## Drosophila melanogaster Dmel\CG5986 Replication stress response regulator SDE2 [Q9VCE2]

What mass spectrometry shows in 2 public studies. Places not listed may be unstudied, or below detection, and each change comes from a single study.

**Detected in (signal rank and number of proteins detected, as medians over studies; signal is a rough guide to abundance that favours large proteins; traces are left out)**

* larva | rank 3200 of 5000 (1 study)
* prepupa | rank 3800 of 6900 (1 study)

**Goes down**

* P. entomophila infection (16 h) vs uninfected [dissected guts of adult female Drosophila melanogaster]: 1.7× (n=5)